## BUB3 (BUB3 mitotic checkpoint protein), Sus scrofa

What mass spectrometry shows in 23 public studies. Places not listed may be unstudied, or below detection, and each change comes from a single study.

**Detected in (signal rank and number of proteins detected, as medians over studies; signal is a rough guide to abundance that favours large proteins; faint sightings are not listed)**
- pituitary gland	no. 650 of 6400 (1 study)
- peripheral blood mononuclear cells	no. 480 of 2800 (1 study)
- airway leukocytes	no. 520 of 2400 (1 study)
- lung	no. 640 of 2800 (2 studies, 320 to 960)
- lung	no. 800 of 4200 (2 studies, 580 to 1000)
- pancreatic ductal organoids	no. 1100 of 8300 (1 study)
- pancreas	no. 1100 of 6500 (2 studies, 780 to 1400)
- endometrium	no. 970 of 5100 (1 study)
- IPEC-J2 cells (Sus scrofa with Salmonella enterica)	no. 680 of 2100 (1 study)
- jejunum	no. 910 of 3500 (1 study)
- lung lower lobe	no. 950 of 3200 (1 study)
- IPEC-J2 cells	no. 780 of 2000 (1 study)
- liver	no. 1400 of 5600 (1 study)
- lung upper lobe	no. 1000 of 2900 (1 study)
- right ventricle	no. 1400 of 5000 (1 study)
- right atrium	no. 1400 of 5200 (1 study)
- left atrium	no. 1500 of 5200 (1 study)
- ileum	no. 1200 of 3300 (1 study)
- granulosa cells	no. 1400 of 3700 (2 studies, 720 to 2000)
- left ventricle	no. 1600 of 5000 (1 study)
- distal colon	no. 1400 of 3200 (1 study)
- anterior pituitary cells	no. 2300 of 6400 (1 study)
- kidney	no. 1700 of 3300 (1 study)
- stomach fundus	no. 1500 of 2400 (1 study)
- breast	no. 1400 of 2200 (1 study)
- cerebral cortex	no. 2100 of 4600 (1 study)
- artery	no. 1400 of 2100 (1 study)
- longissimus dorsi muscle	no. 2500 of 5100 (1 study)
- caudate nucleus	no. 2500 of 5100 (1 study)
- proximal colon	no. 2200 of 3500 (1 study)
- stomach pylorus	no. 2100 of 3000 (1 study)
- cecum	no. 2400 of 3500 (1 study)

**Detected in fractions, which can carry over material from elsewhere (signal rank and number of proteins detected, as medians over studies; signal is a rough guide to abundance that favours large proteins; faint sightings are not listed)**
- small intestine, decellularized extracellular matrix	no. 170 of 730 (1 study)

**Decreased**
- longissimus dorsi muscle of large-body Lijiang pigs | 6 months vs 0 months old, large-body Lijiang pigs | 2.2-fold (n=3)
- longissimus dorsi muscle of small-body Lijiang pigs | 6 months vs 0 months old, small-body Lijiang pigs | 1.6-fold (n=3)

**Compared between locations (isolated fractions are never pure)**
- gastrointestinal mucus of adult pig | jejunum vs proximal colon | 1.4-fold higher (n=3)